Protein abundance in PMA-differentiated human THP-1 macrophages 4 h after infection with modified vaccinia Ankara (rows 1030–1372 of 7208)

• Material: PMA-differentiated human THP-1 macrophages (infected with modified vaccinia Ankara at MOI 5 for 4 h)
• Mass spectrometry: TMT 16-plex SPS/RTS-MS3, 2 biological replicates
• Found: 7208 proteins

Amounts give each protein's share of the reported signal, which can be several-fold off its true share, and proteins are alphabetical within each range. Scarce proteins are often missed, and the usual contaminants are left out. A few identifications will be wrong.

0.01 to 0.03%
• AARS2, Alanine--tRNA ligase, mitochondrial
• ABCF1, ATP-binding cassette sub-family F member 1
• ACO1, Cytoplasmic aconitate hydratase
• ACOT9, Acyl-coenzyme A thioesterase 9, mitochondrial
• ACOX3, Peroxisomal acyl-coenzyme A oxidase 3
• ACSL3, Fatty acid CoA ligase Acsl3
• ACTR1A, Alpha-centractin
• ADAM17, Disintegrin and metalloproteinase domain-containing protein 17
• AGK, Acylglycerol kinase, mitochondrial
• AK2, Adenylate kinase 2, mitochondrial
• AK3, GTP:AMP phosphotransferase AK3, mitochondrial
• AKAP13, A-kinase anchor protein 13
• AKAP8L, A-kinase anchor protein 8-like
• ALDH6A1, Methylmalonate-semialdehyde/malonate-semialdehyde dehydrogenase [acylating], mitochondrial
• ANAPC5, Anaphase-promoting complex subunit 5
• ANKHD1, Ankyrin repeat and KH domain-containing protein 1
• AP1M1, AP-1 complex subunit mu-1
• AP3M1, AP-3 complex subunit mu-1
• APEH, Acylamino-acid-releasing enzyme
• APOBR, Apolipoprotein B receptor
• APPL1, DCC-interacting protein 13-alpha
• ARHGAP1, Rho GTPase-activating protein 1
• ARHGAP10, Rho GTPase-activating protein 10
• ARHGAP15, Rho GTPase-activating protein 15
• ARHGAP4, Rho GTPase-activating protein 4
• ARHGAP45, Rho GTPase-activating protein 45
• ARHGEF6, Rho guanine nucleotide exchange factor 6
• ARPC5, Actin-related protein 2/3 complex subunit 5
• ATP1B3, Sodium/potassium-transporting ATPase subunit beta-3
• ATP5PO, ATP synthase peripheral stalk subunit OSCP, mitochondrial
• ATP6V0D1, V-type proton ATPase subunit d 1
• ATP6V1B2, V-type proton ATPase subunit B, brain isoform
• ATXN2, Ataxin-2
• BAG3, BAG family molecular chaperone regulator 3
• BAIAP2, BAR/IMD domain-containing adapter protein 2
• BASP1, Brain acid soluble protein 1
• BCLAF1, Bcl-2-associated transcription factor 1
• BLVRA, Biliverdin reductase A
• BOD1L1, Biorientation of chromosomes in cell division protein 1-like 1
• BPNT1, 3'(2'),5'-bisphosphate nucleotidase 1
• BTAF1, TATA-binding protein-associated factor 172
• CAMSAP2, Calmodulin-regulated spectrin-associated protein 2
• CBL, E3 ubiquitin-protein ligase CBL
• CCDC88B, Coiled-coil domain-containing protein 88B
• CD109, CD109 antigen
• CD2AP, CD2-associated protein
• CDC16, Cell division cycle protein 16 homolog
• CDC42, Cell division control protein 42 homolog
• CDC42BPB, Serine/threonine-protein kinase MRCK beta
• CDC5L, Cell division cycle 5-like protein
• CDK5RAP3, CDK5 regulatory subunit-associated protein 3
• CHAMP1, Chromosome alignment-maintaining phosphoprotein 1
• CHD2, Chromodomain-helicase-DNA-binding protein 2
• CHMP4B, Charged multivesicular body protein 4b
• CLPX, ATP-dependent clpX-like chaperone, mitochondrial
• CLUH, Clustered mitochondria protein homolog
• CNDP2, Cytosolic non-specific dipeptidase
• CNP, 2',3'-cyclic-nucleotide 3'-phosphodiesterase
• COG2, Conserved oligomeric Golgi complex subunit 2
• COPS2, COP9 signalosome complex subunit 2
• CPNE1, Copine-1
• CPSF7, Cleavage and polyadenylation specificity factor subunit 7
• CRELD1, Protein disulfide isomerase CRELD1
• CRTAP, Cartilage-associated protein
• CRYBG3, Very large A-kinase anchor protein
• CSTF2T, Cleavage stimulation factor subunit 2 tau variant
• CTNNA1, Catenin alpha-1
• CTR9, RNA polymerase-associated protein CTR9 homolog
• CUL2, Cullin-2
• CYB5R3, NADH-cytochrome b5 reductase 3
• CYFIP2, Cytoplasmic FMR1-interacting protein 2
• CYRIB, CYFIP-related Rac1 interactor B
• DAB2, Disabled homolog 2
• DARS2, Aspartate--tRNA ligase, mitochondrial
• DBI, Acyl-CoA-binding protein
• DBNL, Drebrin-like protein
• DDOST, Dolichyl-diphosphooligosaccharide--protein glycosyltransferase 48 kDa subunit
• DDX19B, ATP-dependent RNA helicase DDX19B
• DDX23, Probable ATP-dependent RNA helicase DDX23
• DDX41, Probable ATP-dependent RNA helicase DDX41
• DDX60, Probable ATP-dependent RNA helicase DDX60
• DHX36, ATP-dependent DNA/RNA helicase DHX36
• DIS3L2, DIS3-like exonuclease 2
• DNAJA1, DnaJ homolog subfamily A member 1
• DNAJA2, DnaJ homolog subfamily A member 2
• DNAJC11, DnaJ homolog subfamily C member 11
• DNAJC8, DnaJ homolog subfamily C member 8
• DNM1, Dynamin-1
• DNM2, Dynamin-2
• DNTTIP2, Deoxynucleotidyltransferase terminal-interacting protein 2
• DPP7, Dipeptidyl peptidase 2
• DPYD, Dihydropyrimidine dehydrogenase [NADP(+)]
• DRG1, Developmentally-regulated GTP-binding protein 1
• DST, Dystonin
• DSTN, Destrin
• EIF2A, Eukaryotic translation initiation factor 2A
• EIF2AK2, Interferon-induced, double-stranded RNA-activated protein kinase
• EIF2B1, Translation initiation factor eIF2B subunit alpha
• EIF3F, Eukaryotic translation initiation factor 3 subunit F
• EIF3I, Eukaryotic translation initiation factor 3 subunit I
• ELMO1, Engulfment and cell motility protein 1
• EML4, Echinoderm microtubule-associated protein-like 4
• EPHX1, Epoxide hydrolase 1
• EXOC1, Exocyst complex component 1
• EXOC7, Exocyst complex component 7
• FAF1, FAS-associated factor 1
• FAH, Fumarylacetoacetase
• FAM3C, Protein FAM3C
• FARSA, Phenylalanine--tRNA ligase alpha subunit
• FAU, Ubiquitin-like FUBI-ribosomal protein eS30 fusion protein
• FKBP15, FK506-binding protein 15
• FLOT2, Flotillin-2
• FRY, Protein furry homolog
• FXR1, RNA-binding protein FXR1
• GALK1, Galactokinase
• GALNT2, Polypeptide N-acetylgalactosaminyltransferase 2
• GAPVD1, GTPase-activating protein and VPS9 domain-containing protein 1
• GBE1, 1,4-alpha-glucan-branching enzyme
• GEMIN5, Gem-associated protein 5
• GK, Glycerol kinase
• GLOD4, Glyoxalase domain-containing protein 4
• GLRX3, Glutaredoxin-3
• GLYR1, Cytokine-like nuclear factor N-PAC
• GNA13, Guanine nucleotide-binding protein subunit alpha-13
• GNAS, Guanine nucleotide-binding protein G(s) subunit alpha isoforms XLas
• GNB1, Guanine nucleotide-binding protein G(I)/G(S)/G(T) subunit beta-1
• GNL3, Guanine nucleotide-binding protein-like 3
• GPHN, Gephyrin
• GRPEL1, GrpE protein homolog 1, mitochondrial
• H3C1, Histone H3.1
• HDAC2, Histone deacetylase 2
• HEATR5B, HEAT repeat-containing protein 5B
• HERC2, E3 ubiquitin-protein ligase HERC2
• HMGA1, High mobility group protein HMG-I/HMG-Y
• HMGB1, High mobility group protein B1
• HMGB2, High mobility group protein B2
• HMOX2, Heme oxygenase 2
• HNRNPUL2, Heterogeneous nuclear ribonucleoprotein U-like protein 2
• HSF1, Heat shock factor protein 1
• HSPA4L, Heat shock 70 kDa protein 4L
• IDH3A, Isocitrate dehydrogenase [NAD] subunit alpha, mitochondrial
• IDH3B, Isocitrate dehydrogenase [NAD] subunit beta, mitochondrial
• IMPA1, Inositol monophosphatase 1
• INTS4, Integrator complex subunit 4
• IPO9, Importin-9
• IREB2, Iron-responsive element-binding protein 2
• ITSN2, Intersectin-2
• IVD, Isovaleryl-CoA dehydrogenase, mitochondrial
• KDM3B, Lysine-specific demethylase 3B
• KIF21B, Kinesin-like protein KIF21B
• KYAT3, Kynurenine--oxoglutarate transaminase 3
• LACTB2, Endoribonuclease LACTB2
• LAMP1, Lysosome-associated membrane glycoprotein 1
• LARS2, Leucine--tRNA ligase, mitochondrial
• LSS, Lanosterol synthase
• LUC7L3, Luc7-like protein 3
• LYN, Tyrosine-protein kinase Lyn
• MAPK14, Mitogen-activated protein kinase 14
• ME1, NADP-dependent malic enzyme
• MOV10, Helicase MOV-10
• MRPL13, Large ribosomal subunit protein uL13m
• MVA068, Topoisomerase II from Vaccinia virus
• MVA074, Putative 49.8k protein from Vaccinia virus
• MVA132R, DNA polymerase processivity factor component A20 from Vaccinia virus
• MX2, Interferon-induced GTP-binding protein Mx2
• MYO1G, Unconventional myosin-Ig
• NAPG, Gamma-soluble NSF attachment protein
• NAPRT, Nicotinate phosphoribosyltransferase
• NAXE, NAD(P)H-hydrate epimerase
• NCF4, Neutrophil cytosol factor 4
• NDUFA10, NADH dehydrogenase [ubiquinone] 1 alpha subcomplex subunit 10, mitochondrial
• NEK9, Serine/threonine-protein kinase Nek9
• NF1, Neurofibromin
• NFX1, Transcriptional repressor NF-X1
• NOL11, Nucleolar protein 11
• NOP58, Nucleolar protein 58
• NPC2, NPC intracellular cholesterol transporter 2
• NSDHL, Sterol-4-alpha-carboxylate 3-dehydrogenase, decarboxylating
• NT5E, 5'-nucleotidase
• NUP107, Nuclear pore complex protein Nup107
• NUP133, Nuclear pore complex protein Nup133
• NUP153, Nuclear pore complex protein Nup153
• NUP50, Nuclear pore complex protein Nup50
• NUP54, Nucleoporin p54
• NUP88, Nuclear pore complex protein Nup88
• OAS3, 2'-5'-oligoadenylate synthase 3
• OPG085, Metalloendopeptidase OPG085 from Vaccinia virus
• OPG102, Cap-specific mRNA (nucleoside-2'-O-)-methyltransferase from Vaccinia virus
• OPG133, Early transcription factor 82 kDa subunit from Vaccinia virus
• OXCT1, Succinyl-CoA:3-ketoacid coenzyme A transferase 1, mitochondrial
• PAK3, Serine/threonine-protein kinase PAK 3
• PAPSS1, Bifunctional 3'-phosphoadenosine 5'-phosphosulfate synthase 1
• PARP14, Protein mono-ADP-ribosyltransferase PARP14
• PCCA, Propionyl-CoA carboxylase alpha chain, mitochondrial
• PCMT1, Protein-L-isoaspartate(D-aspartate) O-methyltransferase
• PCNA, Proliferating cell nuclear antigen
• PDPR, Pyruvate dehydrogenase phosphatase regulatory subunit, mitochondrial
• PFKFB3, 6-phosphofructo-2-kinase/fructose-2,6-bisphosphatase 3
• PHB2, Prohibitin-2
• PIK3C3, Phosphatidylinositol 3-kinase catalytic subunit type 3
• PIK3CB, Phosphatidylinositol 4,5-bisphosphate 3-kinase catalytic subunit beta isoform
• PIK3CD, Phosphatidylinositol 4,5-bisphosphate 3-kinase catalytic subunit delta isoform
• PLA2G4A, Cytosolic phospholipase A2
• PLAA, Phospholipase A-2-activating protein
• PLEKHA2, Pleckstrin homology domain-containing family A member 2
• PLOD1, Procollagen-lysine,2-oxoglutarate 5-dioxygenase 1
• PNKP, Bifunctional polynucleotide phosphatase/kinase
• PNN, Pinin
• POLD1, DNA polymerase delta catalytic subunit
• PPA1, Inorganic pyrophosphatase
• PPIE, Peptidyl-prolyl cis-trans isomerase E
• PPIH, Peptidyl-prolyl cis-trans isomerase H
• PPP1R10, Serine/threonine-protein phosphatase 1 regulatory subunit 10
• PPP6R3, Serine/threonine-protein phosphatase 6 regulatory subunit 3
• PRKAR2A, cAMP-dependent protein kinase type II-alpha regulatory subunit
• PRPF19, Pre-mRNA-processing factor 19
• PRPH, Peripherin
• PSMA7, Proteasome subunit alpha type-7
• PSMB2, Proteasome subunit beta type-2
• PSMB7, Proteasome subunit beta type-7
• PSMD14, 26S proteasome non-ATPase regulatory subunit 14
• PSMD8, 26S proteasome non-ATPase regulatory subunit 8
• PSPC1, Paraspeckle component 1
• PTPN11, Tyrosine-protein phosphatase non-receptor type 11
• PUF60, Poly(U)-binding-splicing factor PUF60
• PUS1, Pseudouridylate synthase 1 homolog
• PUS7, Pseudouridylate synthase 7 homolog
• QPRT, Nicotinate-nucleotide pyrophosphorylase [carboxylating]
• RAB5C, Ras-related protein Rab-5C
• RABEP1, Rab GTPase-binding effector protein 1
• RABGAP1L, Rab GTPase-activating protein 1-like
• RAD23B, UV excision repair protein RAD23 homolog B
• RAE1, mRNA export factor RAE1
• RAI14, Ankycorbin
• RARS2, Probable arginine--tRNA ligase, mitochondrial
• RBBP7, Histone-binding protein RBBP7
• RBM19, Probable RNA-binding protein 19
• RBM25, RNA-binding protein 25
• RBM27, RNA-binding protein 27
• RBMX, RNA-binding motif protein, X chromosome
• RHEB, GTP-binding protein Rheb
• RMDN1, Regulator of microtubule dynamics protein 1
• RNASEH2B, Ribonuclease H2 subunit B
• RNASET2, Ribonuclease T2
• RPAP3, RNA polymerase II-associated protein 3
• RPL10, Large ribosomal subunit protein uL16
• RPL11, Large ribosomal subunit protein uL5
• RPL21, Large ribosomal subunit protein eL21
• RPL27, Large ribosomal subunit protein eL27
• RPL30, Large ribosomal subunit protein eL30
• RPL34, Large ribosomal subunit protein eL34
• RPLP2, Large ribosomal subunit protein P2
• RPN2, Dolichyl-diphosphooligosaccharide--protein glycosyltransferase subunit 2
• RPO35, DNA-directed RNA polymerase 35 kDa subunit from Vaccinia virus
• RPS11, Small ribosomal subunit protein uS17
• RPS20, Small ribosomal subunit protein uS10
• RPS25, Small ribosomal subunit protein eS25
• RPS6KA3, Ribosomal protein S6 kinase alpha-3
• RRP1B, Ribosomal RNA processing protein 1 homolog B
• RSU1, Ras suppressor protein 1
• RTCA, RNA 3'-terminal phosphate cyclase
• RTF1, RNA polymerase-associated protein RTF1 homolog
• SAMD9, Sterile alpha motif domain-containing protein 9
• SARNP, SAP domain-containing ribonucleoprotein
• SART1, U4/U6.U5 tri-snRNP-associated protein 1
• SCCPDH, Saccharopine dehydrogenase-like oxidoreductase
• SCYL2, SCY1-like protein 2
• SEC22B, Vesicle-trafficking protein SEC22b
• SERPINB1, Leukocyte elastase inhibitor
• SH3GLB1, Endophilin-B1
• SIN3A, Paired amphipathic helix protein Sin3a
• SKIC8, Superkiller complex protein 8
• SLC25A1, Tricarboxylate transport protein, mitochondrial
• SLC25A12, Electrogenic aspartate/glutamate antiporter SLC25A12, mitochondrial
• SLC25A20, Mitochondrial carnitine/acylcarnitine carrier protein
• SLC25A5, ADP/ATP translocase 2
• SMARCA1, SWI/SNF-related matrix-associated actin-dependent regulator of chromatin subfamily A member 1
• SMS, Spermine synthase
• SNRPD3, Small nuclear ribonucleoprotein Sm D3
• SNX1, Sorting nexin-1
• SPAG9, C-Jun-amino-terminal kinase-interacting protein 4
• SRGAP2, SLIT-ROBO Rho GTPase-activating protein 2
• SRP68, Signal recognition particle subunit SRP68
• SRP9, Signal recognition particle 9 kDa protein
• SRRM1, Serine/arginine repetitive matrix protein 1
• SRRT, Serrate RNA effector molecule homolog
• SRSF1, Serine/arginine-rich splicing factor 1
• SSRP1, FACT complex subunit SSRP1
• STAG2, Cohesin subunit SA-2
• STAT3, Signal transducer and activator of transcription 3
• STAU1, Double-stranded RNA-binding protein Staufen homolog 1
• STK24, Serine/threonine-protein kinase 24
• STRAP, Serine-threonine kinase receptor-associated protein
• STRN, Striatin
• STT3A, Dolichyl-diphosphooligosaccharide--protein glycosyltransferase subunit STT3A
• SUGT1, Protein SGT1 homolog
• SWAP70, Switch-associated protein 70
• SYMPK, Symplekin
• SYNE3, Nesprin-3
• SYNJ1, Synaptojanin-1
• TBC1D15, TBC1 domain family member 15
• TBC1D9B, TBC1 domain family member 9B
• TBL2, Transducin beta-like protein 2
• TFIP11, Tuftelin-interacting protein 11
• THOC1, THO complex subunit 1
• THOC5, THO complex subunit 5
• TMOD3, Tropomodulin-3
• TMPO, Lamina-associated polypeptide 2, isoform alpha
• TMX1, Thioredoxin-related transmembrane protein 1
• TRAPPC11, Trafficking protein particle complex subunit 11
• TRAPPC8, Trafficking protein particle complex subunit 8
• TRIM33, E3 ubiquitin-protein ligase TRIM33
• TRIP12, E3 ubiquitin-protein ligase TRIP12
• TRMT2A, tRNA (uracil-5-)-methyltransferase homolog A
• TRMT5, tRNA (guanine(37)-N(1))-methyltransferase
• TSG101, Tumor susceptibility gene 101 protein
• TTC27, Tetratricopeptide repeat protein 27
• TTLL12, Tubulin--tyrosine ligase-like protein 12
• TUBB, Tubulin beta chain
• TYK2, Non-receptor tyrosine-protein kinase TYK2
• U2AF2, Splicing factor U2AF 65 kDa subunit
• UBE2L3, Ubiquitin-conjugating enzyme E2 L3
• UCHL5, Ubiquitin carboxyl-terminal hydrolase isozyme L5
• UPP1, Uridine phosphorylase 1
• UQCRC1, Cytochrome b-c1 complex subunit 1, mitochondrial
• USP14, Ubiquitin carboxyl-terminal hydrolase 14
• USP47, Ubiquitin carboxyl-terminal hydrolase 47
• VAC14, Protein VAC14 homolog
• VAPA, Vesicle-associated membrane protein-associated protein A
• VAT1, Synaptic vesicle membrane protein VAT-1 homolog
• VCPIP1, Deubiquitinating protein VCPIP1
• VLTF2, Viral late gene transcription factor 2 from Vaccinia virus
• VPS11, Vacuolar protein sorting-associated protein 11 homolog
• VPS13D, Intermembrane lipid transfer protein VPS13D
• VPS35L, VPS35 endosomal protein-sorting factor-like
• VPS39, Vam6/Vps39-like protein
• WARS1, Tryptophan--tRNA ligase, cytoplasmic
• WBP11, WW domain-binding protein 11
• WDFY3, WD repeat and FYVE domain-containing protein 3
• WDR12, Ribosome biogenesis protein WDR12
• WDR43, WD repeat-containing protein 43
• WDR44, WD repeat-containing protein 44
• ZW10, Centromere/kinetochore protein zw10 homolog